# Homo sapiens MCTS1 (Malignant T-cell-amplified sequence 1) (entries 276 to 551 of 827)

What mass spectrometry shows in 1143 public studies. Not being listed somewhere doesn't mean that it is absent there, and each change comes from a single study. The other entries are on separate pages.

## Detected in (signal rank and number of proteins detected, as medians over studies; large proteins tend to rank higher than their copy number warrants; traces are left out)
* aortic endothelial cells | no. 1400 of 6100 (2 studies, 980 to 1900)
* naive T cells | no. 1300 of 5400 (1 study)
* VCaP cells | no. 1400 of 6300 (2 studies, 1000 to 1800)
* NALM-6 cells | no. 1600 of 8100 (1 study)
* RPE1 cells | no. 1200 of 4300 (2 studies, 1000 to 1400)
* SK-MEL-239 cells | no. 1200 of 4700 (1 study)
* CD4+ T cells | no. 1600 of 7700 (3 studies, 1200 to 3000)
* Hep3B2.1-7 cells | no. 1500 of 6600 (1 study)
* EA.hy926 cells | no. 1600 of 7900 (2 studies, 780 to 2500)
* iPS cells | no. 1100 of 3800 (4 studies, 670 to 2200)
* low-grade serous ovarian cancer cells | no. 1100 of 3400 (1 study)
* HFF-1 cells | no. 1400 of 5400 (3 studies, 1200 to 1800)
* brain microvascular endothelial cells | no. 1300 of 4900 (5 studies, 1200 to 1900)
* PeTa cells | no. 1100 of 3700 (1 study)
* SNU-C5 cells (Homo sapiens with Escherichia coli) | no. 1800 of 9100 (1 study)
* monocyte-derived macrophages | no. 1400 of 5800 (5 studies, 1000 to 3500)
* kidney tubular epithelial cells | no. 1800 of 9200 (1 study)
* naive pluripotent stem cells | no. 1200 of 4300 (1 study)
* internal thoracic artery endothelial cells | no. 1000 of 3000 (1 study)
* LP-1 cells | no. 1700 of 8100 (1 study)
* lung | no. 1400 of 5800 (5 studies, 1300 to 2800)
* PNT1A cells | no. 1400 of 5300 (1 study)
* dorsolateral prefrontal cortex | no. 1000 of 2800 (1 study)
* bronchial epithelial cells (Homo sapiens with Severe acute respiratory syndrome-related coronavirus) | no. 1400 of 5400 (1 study)
* SNU-C5 cells | no. 1700 of 8000 (1 study)
* LNCaP-abl cells | no. 810 of 1900 (1 study)
* fibroblasts | no. 1400 of 5700 (6 studies, 720 to 2100)
* UMRC-2 cells | no. 920 of 2400 (1 study)
* NT2-D1 cells | no. 1300 of 4800 (1 study)
* semen | no. 800 of 1800 (1 study)
* T-ALL cells | no. 1600 of 7500 (1 study)
* SK-N-BE(2) cells (Homo sapiens with Human alphaherpesvirus 3) | no. 1400 of 5600 (1 study)
* AsPC-1 cells | no. 1200 of 4000 (3 studies, 880 to 1400)
* pelvis | no. 1400 of 5400 (1 study)
* HL-60 cells | no. 1300 of 4800 (4 studies, 620 to 2200)
* mature monocyte-derived dendritic cells | no. 1200 of 3800 (1 study)
* coronary artery smooth muscle cells | no. 1100 of 3600 (2 studies, 1100 to 1200)
* SQ20B cells | no. 1100 of 3200 (1 study)
* MCF10A cells | no. 1300 of 4500 (10 studies, middle half 940 to 1500)
* teratoma | no. 1100 of 3400 (1 study)
* myoblasts | no. 990 of 2700 (2 studies)
* MOLM-13 cells | no. 1500 of 5800 (3 studies, 910 to 2200)
* SW1990 cells | no. 1600 of 7000 (1 study)
* dermal fibroblasts | no. 1500 of 5700 (8 studies, middle half 1400 to 1900)
* stratum corneum | no. 1100 of 3500 (1 study)
* pancreatic stellate cells | no. 1300 of 4200 (1 study)
* skeletal muscle myotubes | no. 1100 of 3400 (2 studies, 1100 to 1200)
* Patu-T cells | no. 1000 of 2800 (1 study)
* cancer-associated fibroblasts | no. 1600 of 6700 (2 studies, 860 to 2300)
* bronchial epithelial cells (Homo sapiens with Severe acute respiratory syndrome coronavirus 2) | no. 1400 of 5400 (1 study)
* transplanted colon organoids | no. 1300 of 4700 (1 study)
* HPDE cells | no. 980 of 2500 (1 study)
* Caki-1 cells | no. 1000 of 2800 (2 studies)
* LS174T cells | no. 1300 of 4700 (2 studies)
* 22Rv1 cells | no. 1400 of 5100 (8 studies, middle half 1100 to 1900)
* urothelial tumor cells | no. 1200 of 3700 (1 study)
* NB1 cells | no. 1800 of 8300 (2 studies, 970 to 2600)
* NBL-S cells | no. 1200 of 3900 (1 study)
* luminal progenitor cells | no. 1500 of 5800 (1 study)
* Huh1 cells | no. 1500 of 5900 (2 studies, 1300 to 1700)
* ARPE-19 cells | no. 1600 of 6600 (2 studies, 760 to 2400)
* monocyte-derived mature dendritic cells | no. 1200 of 3900 (1 study)
* pericytes | no. 1600 of 6500 (1 study)
* KARPAS-45 cells | no. 1200 of 3400 (1 study)
* THP-1 macrophages | no. 1400 of 4800 (8 studies, middle half 1100 to 1600)
* ALL-SIL cells | no. 1100 of 3300 (1 study)
* stem cell-derived cardiomyocyte aggregates | no. 1300 of 4000 (1 study)
* pancreatic islets | no. 1400 of 4700 (3 studies, 630 to 1800)
* iPSC-derived cardiomyocytes | no. 1600 of 6100 (6 studies, 1200 to 2400)
* HCA2 fibroblasts | no. 890 of 2000 (1 study)
* OVCAR-3 cells | no. 1900 of 8700 (2 studies, 940 to 2800)
* bile | no. 910 of 2000 (2 studies, 830 to 990)
* LOUCY cells | no. 1200 of 3600 (1 study)
* soleus muscle | no. 1200 of 3600 (1 study)
* tumor interstitial fluid | no. 960 of 2200 (1 study)
* neuroblastoma cells | no. 1300 of 3800 (1 study)
* adipocytes | no. 1200 of 3700 (2 studies, 780 to 1700)
* granulosa cells | no. 1300 of 4200 (2 studies, 1000 to 1600)
* CD8+ T cell clones | no. 1100 of 2800 (1 study)
* THP-1 cells | no. 1500 of 5500 (14 studies, middle half 1100 to 2200)
* skeletal muscle | no. 1000 of 2400 (11 studies, middle half 740 to 1100)
* lymphoblastoid cells | no. 1200 of 3600 (2 studies, 830 to 1600)
* HepG2 cells | no. 1700 of 6700 (17 studies, middle half 1100 to 2000)
* PL45 cells | no. 1000 of 2500 (1 study)
* liver sinusoidal endothelial cells | no. 1700 of 6800 (1 study)
* myotubes | no. 1200 of 3500 (2 studies, 1100 to 1300)
* SNU-387 cells | no. 1600 of 6300 (2 studies, 980 to 2300)
* aortic smooth muscle cells | no. 1500 of 5300 (1 study)
* ECRF24 cells | no. 1200 of 3300 (1 study)
* hematopoietic stem cells | no. 1200 of 3500 (1 study)
* LUHMES cells | no. 1400 of 4700 (2 studies, 750 to 2100)
* iPSC-derived midbrain progenitor cells | no. 1700 of 6700 (1 study)
* type 2 skeletal muscle fibers | no. 910 of 1900 (1 study)
* HFFF-TERT fibroblasts (Homo sapiens with Human betaherpesvirus 5) | no. 1700 of 7000 (2 studies, 1200 to 2300)
* Huh7 cells | no. 1800 of 7400 (9 studies, middle half 1300 to 2000)
* blood neutrophils | no. 1300 of 3900 (8 studies, middle half 1000 to 1400)
* CCRF-CEM cells | no. 1300 of 3600 (1 study)
* P12-ICHIKAWA cells | no. 1200 of 3300 (1 study)
* cervical squamous cell carcinoma cells | no. 1700 of 6300 (1 study)
* HCT116 cells | no. 1500 of 5300 (31 studies, middle half 1300 to 1900)
* Capan-2 cells | no. 1300 of 3700 (2 studies, 1200 to 1300)
* AML cells | no. 1600 of 5800 (4 studies, 950 to 2200)
* placenta barrier model | no. 1800 of 7000 (1 study)
* bronchial epithelial cells | no. 1400 of 4600 (2 studies, 1300 to 1600)
* OV81.2 cells | no. 1800 of 7200 (1 study)
* NB4 cells | no. 1600 of 6000 (1 study)
* neutrophils | no. 1200 of 3100 (4 studies, 1000 to 1400)
* CD8+ T cells | no. 1100 of 2600 (1 study)
* DLD-1 cells | no. 1400 of 4200 (8 studies, middle half 940 to 1400)
* T2 cells | no. 1500 of 4700 (1 study)
* PEER cells | no. 1200 of 3400 (1 study)
* olfactory neuroepithelial cells | no. 1200 of 2900 (1 study)
* RS4;11 cells | no. 1700 of 5800 (1 study)
* MO3.13 cells | no. 960 of 2000 (3 studies, 620 to 1000)
* BT-20 cells | no. 1700 of 6000 (2 studies, 570 to 2800)
* MCF7 and T47D cells | no. 1900 of 7400 (1 study)
* THP-1 macrophages (Homo sapiens with Vaccinia virus) | no. 1800 of 7200 (1 study)
* monocyte-derived mature dendritic cells (Homo sapiens with Human alphaherpesvirus 1) | no. 1400 of 3900 (1 study)
* bronchoalveolar lavage fluid | no. 1200 of 3200 (2 studies, 1100 to 1400)
* BT-549 cells | no. 1700 of 5900 (4 studies, 990 to 2100)
* blood serum | no. 790 of 1300 (1 study)
* iPSC-derived cardiac cells | no. 1800 of 6800 (1 study)
* HFF-1 cells (Homo sapiens with Human betaherpesvirus 5) | no. 1600 of 5100 (1 study)
* SW48 cells | no. 1300 of 3400 (1 study)
* reticulocytes | no. 750 of 1200 (1 study)
* RERF-LC-KJ cells | no. 1200 of 3300 (1 study)
* UT-7 cells | no. 1700 of 5900 (1 study)
* peripheral blood leukemia cells | no. 1600 of 5600 (3 studies, 1500 to 1700)
* skin tumor | no. 1800 of 6500 (1 study)
* tear fluid | no. 1200 of 3100 (4 studies, 180 to 1400)
* iPSC-derived neuronal cells | no. 1900 of 7600 (1 study)
* HPAC cells | no. 1400 of 4300 (2 studies, 1400 to 1500)
* adipose-derived stem cells | no. 1200 of 3100 (1 study)
* T cells | no. 1300 of 3500 (4 studies, 710 to 2600)
* HPB-ALL cells | no. 1300 of 3200 (1 study)
* EOL-1 cells | no. 1700 of 5900 (1 study)
* hippocampus | no. 1400 of 4100 (2 studies, 1300 to 1600)
* DAOY cells | no. 1700 of 5900 (2 studies, 690 to 2700)
* iPSC-derived astrocytes (Homo sapiens with JC polyomavirus) | no. 1900 of 7600 (1 study)
* EGI-1 cells | no. 1700 of 5800 (1 study)
* cortical organoids | no. 1600 of 4900 (4 studies, 830 to 1900)
* colorectal tumor | no. 1400 of 4000 (5 studies, 1000 to 3600)
* DKFZ-BT66 cells | no. 1700 of 5700 (1 study)
* mature monocyte-derived dendritic cells (Homo sapiens with human herpesvirus 1) | no. 1400 of 3800 (1 study)
* conventional CD4+ T cells | no. 1200 of 3000 (1 study)
* SUIT-2 cells | no. 1100 of 2500 (1 study)
* ABC-1 cells | no. 1300 of 3300 (1 study)
* colon goblet cells | no. 1900 of 6800 (1 study)
* HCCLM3 cells | no. 1700 of 5800 (1 study)
* thyroid gland | no. 1500 of 4100 (2 studies, 1300 to 1600)
* HFFF2 cells | no. 1800 of 6700 (1 study)
* mural thrombus | no. 940 of 1700 (1 study)
* Ishikawa cells | no. 1700 of 5400 (2 studies, 1100 to 2200)
* NLF cells | no. 1400 of 3600 (1 study)
* SIG-M5 cells | no. 1700 of 5800 (1 study)
* hepatic progenitor cells | no. 1300 of 3400 (1 study)
* HSB-2 cells | no. 1300 of 3300 (1 study)
* MOLT-16 cells | no. 1300 of 3400 (1 study)
* induced neurons | no. 1700 of 5900 (5 studies, 950 to 2400)
* colon organoids | no. 1700 of 5400 (2 studies, 1500 to 1800)
* imBMEP-A cells | no. 1400 of 3500 (1 study)
* MRC-5 cells (Homo sapiens with Simian adenovirus Y25 with Severe acute respiratory syndrome coronavirus 2) | no. 1800 of 5900 (1 study)
* hepatic stellate cells | no. 1800 of 6400 (1 study)
* low-density neutrophils | no. 1300 of 3200 (1 study)
* brain organoids (Homo sapiens with Oropouche virus) | no. 1700 of 5200 (1 study)
* MD55A3 cells | no. 2000 of 7700 (1 study)
* type 1 skeletal muscle fibers | no. 1000 of 1900 (1 study)
* sputum | no. 1100 of 2200 (2 studies, 960 to 1200)
* patient-derived glioblastoma cells | no. 1500 of 4100 (1 study)
* cardiac organoids | no. 1600 of 5000 (2 studies, 1600 to 1700)
* WI-38 cells | no. 1200 of 2500 (1 study)
* skin | no. 1400 of 3600 (8 studies, middle half 780 to 1700)
* HCT-15 cells | no. 1800 of 5900 (2 studies, 460 to 3100)
* NCI-H838 cells | no. 1300 of 3100 (1 study)
* prostate cancer cells | no. 2100 of 8400 (2 studies, 1300 to 3000)
* heart | no. 1500 of 4300 (2 studies, 1200 to 1900)
* monocyte-derived mature dendritic cells (Homo sapiens with Human alphaherpesvirus 2) | no. 1500 of 3900 (1 study)
* H4 neuroglioma cells | no. 1400 of 3500 (1 study)
* cerebral cortex | no. 1700 of 5500 (3 studies, 1700 to 2300)
* foreskin fibroblasts | no. 1800 of 6000 (2 studies, 1000 to 2600)
* TT cells | no. 2100 of 8100 (1 study)
* prefrontal cortex | no. 950 of 1600 (3 studies, 830 to 2600)
* thymus | no. 1300 of 3100 (1 study)
* MUTZ-3 cells | no. 1500 of 4200 (1 study)
* MKN cells | no. 1100 of 2200 (1 study)
* blood platelets | no. 1300 of 3200 (3 studies, 860 to 1600)
* iPSC-derived macrophages | no. 1600 of 4500 (4 studies, 1400 to 2700)
* HSC-6 cells | no. 1300 of 3200 (1 study)
* left ventricle | no. 1800 of 5600 (4 studies, 1000 to 2000)
* HEL cells | no. 1700 of 5500 (1 study)
* breast | no. 1800 of 5900 (3 studies, 940 to 1900)
* kidney organoids | no. 1400 of 3500 (1 study)
* U937 cells | no. 1700 of 5400 (6 studies, 1600 to 2100)
* myocardium | no. 1800 of 6000 (1 study)
* skeletal muscle fibers | no. 1100 of 2200 (3 studies, 1000 to 1200)
* MCF7-TR cells | no. 1300 of 3100 (1 study)
* colon cancer cells | no. 1900 of 6100 (1 study)
* NUGC cells | no. 1100 of 2200 (1 study)
* iPSC-derived myoblasts | no. 1800 of 5700 (1 study)
* amygdala | no. 990 of 1700 (1 study)
* induced pluripotent stem cells | no. 2100 of 7700 (14 studies, middle half 1100 to 2700)
* MM6 cells | no. 1800 of 5900 (1 study)
* trophoblast stem cells | no. 1600 of 4400 (1 study)
* astrocytes | no. 1700 of 4800 (2 studies, 840 to 2500)
* NCI-H1975 cells | no. 1300 of 3000 (1 study)
* GSC456 glioblastoma stem cells | no. 2000 of 7000 (1 study)
* Tig120 fibroblasts | no. 1400 of 3500 (1 study)
* CD3+ T cells | no. 1300 of 3100 (1 study)
* pancreatic ductal adenocarcinoma cells | no. 920 of 1400 (1 study)
* sperm | no. 1600 of 4500 (6 studies, 910 to 2200)
* acute myeloid leukemia cells | no. 1600 of 4300 (1 study)
* frontal cortex | no. 1500 of 3900 (4 studies, 880 to 1800)
* Hs 766T cells | no. 1300 of 2700 (1 study)
* MDA-MB-231-LM2 cells | no. 1800 of 5600 (1 study)
* Huh-7 Lunet cells | no. 1300 of 2700 (1 study)
* epidermis | no. 1300 of 2600 (1 study)
* ChiPS4 cells | no. 1500 of 3900 (1 study)
* Kasumi-1 cells | no. 1600 of 4500 (3 studies, 1600 to 2000)
* MEL202 R625G-DEG cells | no. 2200 of 7900 (1 study)
* Caki-2 cells | no. 1400 of 3300 (1 study)
* BT12 cells | no. 1200 of 2400 (1 study)
* sonicate fluid | no. 1300 of 2700 (1 study)
* KG-1 cells | no. 1900 of 6000 (1 study)
* podocytes | no. 1300 of 2700 (2 studies)
* cerebellum | no. 1400 of 3300 (3 studies, 1400 to 1900)
* THP-1 cells (Homo sapiens with Mycobacterium marinum) | no. 1400 of 3100 (1 study)
* ME-1 cells | no. 1900 of 5800 (1 study)
* exocrine pancreas parenchyma | no. 1200 of 2500 (1 study)
* gastric cancer cell lines | no. 2200 of 7500 (1 study)
* activated CD4+ T cells | no. 1500 of 3400 (1 study)
* left atrium | no. 1800 of 5300 (1 study)
* alveolar type 2 epithelial cells | no. 1300 of 2600 (1 study)
* pericytes (Homo sapiens with Human immunodeficiency virus 1 with Severe acute respiratory syndrome coronavirus 2) | no. 2000 of 6500 (1 study)
* glioblastoma primary cells | no. 1400 of 3200 (1 study)
* interventricular septum | no. 1900 of 5400 (1 study)
* bone marrow leukemic blasts | no. 1200 of 2200 (1 study)
* regulatory T cells | no. 1400 of 3100 (1 study)
* MDA-MB-436 cells | no. 1000 of 1600 (1 study)
* BeWo b30 cells | no. 1600 of 4000 (1 study)
* ACHN cells | no. 1500 of 3400 (1 study)
* prostate | no. 1300 of 2500 (3 studies, 1000 to 1400)
* urinary bladder | no. 1700 of 4600 (1 study)
* ML-2 cells | no. 2000 of 5800 (1 study)
* mature monocyte-derived dendritic cells (Homo sapiens with human herpesvirus 2) | no. 1600 of 3800 (1 study)
* UM-UC-3 cells | no. 1700 of 4100 (2 studies, 1200 to 2100)
* midbrain organoids | no. 2000 of 6300 (1 study)
* iPSC-derived cortical neurons | no. 1900 of 5500 (2 studies, 1400 to 2400)
* fibroblasts (Homo sapiens with Murine respirovirus) | no. 2200 of 7300 (1 study)
* SK-N-SH cells | no. 1500 of 3300 (1 study)
* cancer cell lines | no. 2200 of 6900 (2 studies, 2000 to 2400)
* synovial membrane | no. 2200 of 7000 (1 study)
* peripheral blood AML blasts | no. 1900 of 5500 (1 study)
* induced regulatory T cells | no. 1500 of 3500 (1 study)
* middle temporal gyrus | no. 1500 of 3200 (1 study)
* cultured adipocytes | no. 2000 of 6000 (1 study)
* SK-N-SH cells (Homo sapiens with West Nile virus) | no. 1500 of 3200 (1 study)
* SUM159PT cells | no. 2000 of 5600 (3 studies, 1500 to 2500)
* Burkitt lymphoma tumor | no. 1800 of 4900 (1 study)
* HFFF-TERT fibroblasts (Homo sapiens with human cytomegalovirus) | no. 2000 of 5800 (1 study)
* prostate tumor xenograft | no. 1000 of 1500 (1 study)
* thrombus | no. 1300 of 2300 (1 study)
* AML blasts | no. 2000 of 5800 (2 studies, 1800 to 2200)
* peripheral blood mononuclear cells | no. 2000 of 5900 (2 studies, 1400 to 2600)
* colon | no. 1700 of 4400 (6 studies, 990 to 2000)
* KG-1a cells | no. 2000 of 6000 (1 study)
* C3A cells | no. 1500 of 3400 (1 study)
* CFPAC-1 cells | no. 1200 of 2200 (2 studies, 1100 to 1400)
* Mono-Mac-6 cells | no. 2000 of 6000 (1 study)
* brain | no. 1800 of 4700 (5 studies, 690 to 1900)
* breast cell lines | no. 1300 of 2300 (1 study)
* H1944 cells | no. 1400 of 2700 (1 study)
* myospheres | no. 1300 of 2500 (1 study)
* CD4+CCR6+ T cells | no. 1900 of 5000 (1 study)
* SD-1 cells | no. 2000 of 5700 (1 study)
* bone marrow plasma cells | no. 1900 of 4900 (2 studies, 1700 to 2000)
* pancreatic tumor | no. 2400 of 8200 (2 studies, 2000 to 2900)